PSMC6 26S proteasome regulatory subunit 10B, Bos taurus

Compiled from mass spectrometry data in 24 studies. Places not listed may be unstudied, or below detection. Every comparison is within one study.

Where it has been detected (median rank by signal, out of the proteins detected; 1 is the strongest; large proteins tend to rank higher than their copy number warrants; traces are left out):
* testis: no. 630 of 4400 (1 study)
* 4-6 cell embryo: no. 400 of 1600 (1 study)
* granulosa cells: no. 650 of 4100 (1 study)
* arcuate nucleus: no. 660 of 4300 (1 study)
* anterior pituitary: no. 630 of 3800 (1 study)
* kidney: no. 820 of 5200 (1 study)
* blastocyst: no. 540 of 2200 (2 studies, 430 to 660)
* 8-12 cell embryo: no. 480 of 1600 (1 study)
* rumen epithelium: no. 670 of 3000 (1 study)
* MDBK cells: no. 710 of 3100 (1 study)
* submandibular gland: no. 730 of 3100 (1 study)
* MDBK cells (Bos taurus with Caprine alphaherpesvirus 1): no. 740 of 3100 (1 study)
* endometrial epithelial cells: no. 550 of 1700 (1 study)
* corpus luteum: no. 560 of 1700 (1 study)
* skeletal muscle: no. 480 of 940 (1 study)
* embryo: no. 670 of 1700 (1 study)
* cumulus cells: no. 850 of 2100 (1 study)
* oocytes: no. 570 of 840 (1 study)
* sperm: no. 990 of 2100 (2 studies, 900 to 1100)
* myoblasts: no. 1500 of 4800 (1 study)
* milk somatic cells: no. 910 of 1500 (1 study)

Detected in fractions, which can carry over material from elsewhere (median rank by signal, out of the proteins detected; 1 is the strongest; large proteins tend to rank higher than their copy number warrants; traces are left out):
* lens cortex, insoluble fraction: no. 340 of 1200 (1 study)
* seminal plasma, extracellular vesicles: no. 470 of 1800 (1 study)
* oviduct, decellularized extracellular matrix: no. 580 of 2500 (1 study)
* ovarian medulla, decellularized extracellular matrix: no. 560 of 2200 (1 study)

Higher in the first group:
* heat inactivation after EV depletion vs heat inactivation before EV depletion — small extracellular vesicles isolated by ultracentrifugation from foetal bovine serum — 2.4× (n=3)

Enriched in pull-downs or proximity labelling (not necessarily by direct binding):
* MCP21 (anti-alpha2) pull-down vs OX8 control antibody pull-down — immunoprecipitates from bovine testis — 3.4× (n=4)

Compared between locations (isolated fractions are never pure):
* outer cortex region 1 vs outer cortex region 2 — insoluble fraction of lens cortex fiber cells from bovine lenses — 1.6× lower (n=4)
* outer cortex region 2 vs inner cortex — insoluble fraction of lens cortex fiber cells from bovine lenses — 1.5× lower (n=4)